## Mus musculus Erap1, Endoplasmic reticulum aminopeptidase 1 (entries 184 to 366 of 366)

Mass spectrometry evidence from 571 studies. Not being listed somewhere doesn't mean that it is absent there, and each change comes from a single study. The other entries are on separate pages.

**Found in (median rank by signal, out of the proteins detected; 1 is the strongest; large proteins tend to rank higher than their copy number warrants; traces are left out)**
cerebrospinal fluid — rank 1200 of 1900 (3 studies, 970 to 1200)
MIN6 cells — rank 2000 of 5600 (2 studies, 1300 to 2800)
ear dermis — rank 1200 of 2000 (1 study)
superior mesenteric artery — rank 1400 of 2400 (1 study)
aortic arch — rank 1200 of 1900 (2 studies, 1100 to 1300)
femur — rank 2200 of 6200 (1 study)
prostate — rank 1600 of 3100 (2 studies, 1300 to 1800)
cortical GFP-negative cells — rank 1800 of 3900 (2 studies, 1500 to 2000)
kidney (Mus musculus with Mouse kidney parvovirus) — rank 1300 of 2100 (1 study)
spinal cord neural stem cells — rank 2100 of 5400 (1 study)
calvaria — rank 1900 of 4600 (1 study)
pancreas — rank 2400 of 7000 (3 studies, 1300 to 2900)
quadriceps muscle — rank 1900 of 4200 (2 studies, 1700 to 2100)
dorsal root ganglion — rank 2600 of 7900 (3 studies, 1300 to 3500)
pelvis — rank 2300 of 6100 (1 study)
cortical cultures (Mus musculus with Human alphaherpesvirus 1) — rank 1900 of 4100 (1 study)
embryonic fibroblasts — rank 2400 of 6400 (20 studies, middle half 2000 to 3000)
aortic root — rank 1500 of 2400 (1 study)
kidney tubules — rank 2400 of 6100 (2 studies, 2300 to 2500)
skin — rank 2300 of 5500 (2 studies, 1800 to 2800)
urine — rank 1400 of 2000 (1 study)
spinal cord stem cell cultures — rank 2200 of 4900 (1 study)
soleus muscle — rank 2200 of 4800 (5 studies, 1000 to 2500)
heart — rank 2100 of 4500 (21 studies, middle half 1400 to 2300)
induced regulatory T cells — rank 2000 of 3800 (1 study)
tibialis anterior muscle — rank 1600 of 2500 (2 studies, 1300 to 1900)
mast cells — rank 2600 of 6600 (1 study)
E0771 cells — rank 2500 of 6000 (1 study)
gastrocnemius muscle — rank 1900 of 3400 (5 studies, 570 to 2400)
circle of Willis — rank 2100 of 4000 (1 study)
AML12 cells — rank 2500 of 5800 (2 studies, 2100 to 2800)
NIH-3T3 cells — rank 2500 of 5800 (4 studies, 2400 to 4100)
Pfa1 embryonic fibroblasts — rank 1700 of 2800 (1 study)
somites — rank 2900 of 7500 (1 study)
neuroblastoma tumor — rank 3000 of 8200 (2 studies, 2100 to 4000)
sciatic nerve — rank 2800 of 7000 (3 studies, 2400 to 3300)
cardiac outflow tract — rank 2700 of 6200 (1 study)
mIMCD-3 cells — rank 2400 of 5100 (2 studies, 1700 to 3100)
C2C12 myotubes — rank 2500 of 5400 (2 studies, 2400 to 2700)
left ventricle — rank 2400 of 4900 (4 studies, 1700 to 2500)
neural retina — rank 2800 of 6200 (2 studies, 2200 to 3300)
reticulocytes — rank 1900 of 2700 (1 study)
tendon — rank 2200 of 3600 (1 study)
paw skin — rank 3000 of 6900 (2 studies, 2700 to 3300)
gastruloids — rank 2800 of 5500 (1 study)
pancreatic cancer organoids — rank 2700 of 5100 (1 study)
Hoxb8-derived neutrophils — rank 2400 of 3900 (1 study)
pancreatic cancer cells — rank 3200 of 7100 (1 study)
cerebral cortex — rank 3400 of 7700 (2 studies, 2700 to 4000)
sublingual gland — rank 2400 of 3900 (1 study)
KP-1 cells — rank 2300 of 3600 (1 study)
inhibitory forebrain neurons — rank 2400 of 3800 (1 study)
calvarial osteoblasts — rank 2800 of 4800 (1 study)
retina — rank 3100 of 6100 (5 studies, 1900 to 3400)
LLC cells — rank 3000 of 5500 (1 study)
spermatocytes — rank 3400 of 7000 (1 study)
nucleus pulposus — rank 2700 of 4300 (1 study)
submandibular gland — rank 2500 of 3900 (1 study)
CLU177 cells — rank 2700 of 4100 (1 study)
cancer-associated fibroblasts — rank 3100 of 5500 (1 study)
lung adenocarcinoma cells — rank 3100 of 5500 (1 study)
C2C12 cells — rank 3300 of 6100 (2 studies, 2800 to 3900)
B16-F10 cells — rank 3700 of 7400 (1 study)
hippocampus — rank 3700 of 7200 (4 studies, 3300 to 5100)
small cell lung cancer cells — rank 3400 of 5700 (1 study)
brain — rank 3700 of 6800 (12 studies, middle half 2700 to 4100)
cortex — rank 3700 of 6700 (1 study)
thalamus — rank 4200 of 8800 (1 study)
tenocytes — rank 3700 of 6200 (1 study)
hippocampal neurons — rank 4000 of 7300 (2 studies, 3000 to 5000)
cortical neurons — rank 3600 of 5500 (3 studies, 3200 to 4400)
primary myoblasts — rank 3900 of 6000 (1 study)
prefrontal cortex — rank 3700 of 5500 (2 studies, 3300 to 4100)
striatum — rank 4700 of 8800 (1 study)
neural stem cells — rank 4100 of 6500 (2 studies, 2100 to 6200)
cerebellum — rank 4100 of 6300 (2 studies, 3500 to 4700)
lung fibroblasts — rank 4600 of 7100 (1 study)
hypothalamus — rank 4700 of 7100 (3 studies, 3400 to 4900)

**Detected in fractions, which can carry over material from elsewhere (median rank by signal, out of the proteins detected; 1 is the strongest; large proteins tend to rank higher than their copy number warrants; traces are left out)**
T-cell blasts, T-cell immunological synaptosomes — rank 18 of 3300 (1 study)
T-cell blasts, exosomes — rank 75 of 3100 (1 study)
bone marrow, membranes — rank 160 of 8500 (1 study)
primary hepatocytes, insoluble fraction — rank 120 of 2200 (1 study)
M1 myeloid leukemia cells, cell surface — rank 92 of 990 (1 study)
splenic dendritic cells, intracellular compartment — rank 120 of 1500 (1 study)
J774 macrophages, light membranes — rank 210 of 3100 (1 study)
primary hepatocytes, culture medium — rank 230 of 2900 (1 study)
Renca cells, extracellular vesicles — rank 130 of 840 (1 study)
liver, cytoplasm — rank 450 of 6600 (1 study)
lung, extracellular vesicles — rank 310 of 2600 (1 study)
adipocytes, extracellular vesicles — rank 300 of 1800 (1 study)
mesothelial cells, membranes — rank 550 of 6000 (1 study)
gastrocnemius muscle, soluble fraction — rank 590 of 4300 (1 study)
pancreatic cancer cells, culture medium — rank 480 of 2800 (1 study)
primary myoblasts, cytoplasm — rank 640 of 3800 (1 study)
intestinal organoids, mitochondria — rank 560 of 2700 (1 study)
liver, mitochondria — rank 580 of 2400 (3 studies, 460 to 690)
heart, membranes — rank 980 of 4900 (1 study)
heart left ventricle, soluble fraction — rank 1100 of 5500 (1 study)
small intestinal epithelial cells, membranes — rank 1200 of 6400 (1 study)
brain microvessels, microvascular fragments — rank 1500 of 9100 (1 study)
brown adipose tissue, mitochondria — rank 1100 of 4300 (1 study)
lung, nuclear extract — rank 1600 of 7400 (1 study)
gonadal white adipocytes, culture medium — rank 1600 of 6900 (1 study)
bone marrow, cytoplasm — rank 2000 of 7300 (1 study)

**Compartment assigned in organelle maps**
endoplasmic reticulum and golgi apparatus — E14TG2a cells

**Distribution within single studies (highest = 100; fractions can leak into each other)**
left atrium 100, right atrium 89, right ventricle 75, left ventricle 48
liver 100, kidney 23, brain 14
liver 100, kidney 36, brain 22
small intestine 100, spleen 93, bone marrow 92, large intestine 91, down to brain 12
sciatic nerve 100, dorsal root ganglion 72, paw skin 70, dorsal spinal cord 48
fractions of 4T1 cells: motile vesicles 100, 2800 g pellet 23, blebbisomes 17, large extracellular vesicles 8, down to small extracellular vesicles 1

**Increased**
3T3-L1 adipocytes differentiated in culture; Lactobacillus reuteri lysate vs untreated, day 8 of differentiation: 2-fold (n=4)
aorta arch of adult male Ldlr-/- mice; high-fat diet vs normal chow diet: 1.7-fold (n=5)
primary B cells from mouse lymph nodes, activated in culture; LPS + IL-4 stimulation vs naive: 2.6-fold (n=3)
primary B cells from mouse lymph nodes; activated vs naive: 1.9-fold (n=3)
CD19+ B cells sorted from lymph nodes of adult C57BL/6 mice; LPS and IL-4 (24 h) vs naive: 1.8-fold (n=3)
B cells purified from lymph nodes of adult C57BL/6 mice; anti-CD40 + IL-4 (40 h) vs naive: 1.9-fold (n=3)
B cells purified from lymph nodes of adult C57BL/6 mice; anti-IgM (40 h) vs naive: 2-fold (n=3)
B cells purified from lymph nodes of adult C57BL/6 mice; anti-IgM + anti-CD40 (40 h) vs naive: 2.3-fold (n=3)
B cells purified from lymph nodes of adult C57BL/6 mice; anti-IgM + anti-CD40 + IL-4 (40 h) vs naive: 2.4-fold (n=3)
B cells purified from lymph nodes of adult C57BL/6 mice; anti-IgM + IL-4 (40 h) vs naive: 2-fold (n=3)
blood plasma of ApoE knockout mice; Stab1 knockout vs Stab1 wild type, both on ApoE knockout background: 3.4-fold (n=5)
blood plasma of haptoglobin-knockout mice; 5 days after Trypanosoma brucei brucei infection vs before infection, in haptoglobin-knockout mice: 2.1-fold (n=4)
blood plasma of haptoglobin-knockout mice; 12 days after Trypanosoma brucei brucei infection vs before infection, in haptoglobin-knockout mice: 1.9-fold (n=3)
sorted CD45-intermediate B220-intermediate IgM-negative pro- and pre-B cell precursors from bone marrow of mice; leukemia with heterozygous mutant IL7R vs control pro/pre-B cells: 1.5-fold (n=3)
sorted CD45-intermediate B220-intermediate IgM-negative pro- and pre-B cell precursors from bone marrow of mice; leukemia with homozygous mutant IL7R vs control pro/pre-B cells: 1.6-fold (n=3)
brown adipose tissue of mice; Emc3 knockout vs floxed control: 1.6-fold (n=3)
mouse embryonic fibroblasts and early iPSC colonies during reprogramming with Yamanaka factors; CYLD-deficient vs wild-type, day 3 of reprogramming: 2.1-fold (n=3)
mouse embryonic stem cells (E14TG2a) differentiated towards epiblast-like cells; 48 h of epiblast-like cell induction vs untreated: 20-fold (n=4)
mouse embryonic stem cells (E14TG2a) differentiated towards epiblast-like cells; 72 h of epiblast-like cell induction vs untreated: 11-fold (n=4)
mouse E14Tg2a embryonic stem cells; serum/LIF steady state vs 2iL ground state: quantified only in SL steady state (n=3)
mouse E14Tg2a embryonic stem cells; epiblast-like stem cells (72 h) vs 2iL ground state: quantified only in EpiLSC (n=3)
mouse embryonic stem cell-derived gastruloids; 48 h vs 0 h: quantified only in 48 h (n=3)
hearts of mice; Rbm20-R636Q homozygous (DCM) vs wild type, both given PBS: 1.3-fold (n=4)
kidney of adult mice; unilateral ureteral obstruction vs sham operation: 20-fold (n=5)
extracted fraction of kidneys from mice; Pkd1nl/nl vs wild type: 3.7-fold (n=4)
Slc33a1 knockout KPK mouse lung cancer cells; Slc33a1 knockout with empty vector vs Slc33a1 cDNA add-back: 1.4-fold (n=3)
mitochondria isolated from liver of adult C3H/HeJ mice; DEN-induced tumor vs nontumor tissue of DEN-treated mice: 1.6-fold (n=9)
livers of 5-week-old HyD-LIR flox/flox mice; hepatocyte-specific HyD-LIR-Venus expression (Alb-Cre) vs HyD-LIR flox/flox control without Cre: 2.1-fold
liver of male C57BL/6 mice; NPLC0393 vs no NPLC0393, both with CCl4: 1.3-fold (n=3)
cytoplasmic fraction of livers from 3-month-old C57BL/6 mice; hepatocyte-specific Atg7 knockout vs control: 3.2-fold
cytoplasmic fraction of livers from 3-month-old C57BL/6 mice; hepatocyte Atg7 knockout with p62 S351A vs control: 2.3-fold
cytoplasmic fraction of livers from 3-month-old C57BL/6 mice; hepatocyte Atg7 knockout with p62 T352A vs control: 2.4-fold
macrophages differentiated in culture from mouse Hoxb8 progenitors with M-CSF; LPS (100 ng/ml, 24 h) vs untrained: 1.7-fold (n=4)
macrophages differentiated in culture from mouse Hoxb8 progenitors with M-CSF; poly(I:C) (10 µg/ml, 24 h) vs untrained: 2-fold (n=4)
cultured primary mouse mast cells; IgE, IL-4 and IL-33 vs untreated: 1.8-fold (n=4)
pancreas of mice; cerulein-induced acute pancreatitis vs sham: 1.9-fold (n=6)
sorted blood reticulocytes of mice; Maea conditional knockout (Vav1-Cre) vs wild type: 1.7-fold (n=2)
testis of 11-month-old male mice; human aromatase overexpression (AROM+) vs wild type: 2.6-fold (n=3)
testis of six-week-old male C57 mice; NHWD870 (4 mg/kg, 3 weeks) vs untreated: 1.3-fold (n=3)
in vitro differentiated Th17 T cells from mouse; Stat3 S727 mutant vs wild type: 2.1-fold (n=4)

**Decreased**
splenic follicular B cells from mice, sorted and activated in culture with anti-IgM and IL-4 for 24 h; Myc knockout vs control: 1.6-fold (n=3)
mouse C3H10T1/2 cells; Acly shRNA knockdown vs control: 1.9-fold (n=3)
anti-CD3-activated CD8 T cells from spleens of OT-I/Cas9 mice, expanded in culture; AGN192403 vs vehicle: 13-fold (n=3)
anti-CD3-activated CD8 T cells from spleens of OT-I/Cas9 mice, expanded in culture; Tmed10 knockout vs non-targeting control sgRNA: 3.5-fold (n=6)
mouse Hepa1-6 hepatoma cells; 6-AN/Cys@ZIF-8 (24 h) vs untreated: 1.6-fold (n=4)
liver of mice; long-acting glucagon analogue vs vehicle, wild type on high-fat diet: 1.6-fold (n=4)
quiescent primary lung fibroblasts from mice, grown to confluence in culture; 450 mOsm/l medium vs 350 mOsm/l control, both at 37 °C: 1.7-fold (n=2)
conditioned medium of cultured pancreatic cancer cells derived from KPCP mouse tumors; BB94 vs DMSO: 2.1-fold (n=3)
prostate tissue of mice; hormone pellet (8 weeks) vs untreated: 1.6-fold (n=7)
sorted male germ cells from mouse testis; early diplotene vs late pachytene spermatocytes: 7.3-fold (n=3)

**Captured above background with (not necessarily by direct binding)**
streptavidin pull-downs from mouse MuTuDC dendritic cells expressing TurboID-IRAP; biotin added vs no biotin, after yeast cell uptake: 2.6-fold (n=4)

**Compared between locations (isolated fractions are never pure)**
extracellular vesicles from mouse 4T1 breast cancer cells; MoVes vs small EVs: 80-fold higher (n=3)
extracellular vesicles from mouse 4T1 breast cancer cells; MoVes vs large EVs: 10-fold higher (n=3)
Mus musculus; brain capillary fraction vs whole brain lysate: 4.4-fold higher (n=4)
Mus musculus; isolated brain endothelial cells vs full brain tissue: 19-fold higher (n=4)
Mus musculus; GFP-positive interneurons vs GFP-negative cells, both from sham mice: 2.3-fold lower (n=6)
Mus musculus; kidney vs brain: 1.6-fold higher (n=2)
Mus musculus nuclear extract; kidney vs liver, ZT4: 3.3-fold lower (n=3)
Mus musculus nuclear extract; kidney vs liver, ZT7: 1.7-fold lower (n=3)
Mus musculus nuclear extract; kidney vs liver, ZT10: 2.2-fold lower (n=3)
heart tissue of mice; left atrium vs left ventricle: 2.1-fold higher (n=3)
hepatocytes sorted by CD73 and E-cadherin from mouse liver; lobule layer 8 vs lobule layer 1: 1.5-fold lower (n=5)
Mus musculus; liver vs brain: 6.9-fold higher (n=2)
Mus musculus liver; pericentric heterochromatin vs whole nuclei, liver: quantified only in liver nuclei (n=3)
Mus musculus; liver vs brain: 4.4-fold higher (n=2)
Mus musculus nuclear extract; lung vs liver, ZT7: 2.8-fold higher (n=3)
Mus musculus; epithelial cell-enriched fraction vs whole jejunum tissue: 1.7-fold higher (n=9)
Mus musculus T-cell blasts; TIS vs parental cell lysate: 13-fold higher (n=3)
Mus musculus T-cell blasts; exosomes vs parental cell lysate: 5.2-fold higher (n=3)
Mus musculus T-cell blasts; TIS vs parental cell lysate: 7-fold higher (n=3)
Mus musculus T-cell blasts; exosomes vs parental cell lysate: 3.1-fold higher (n=3)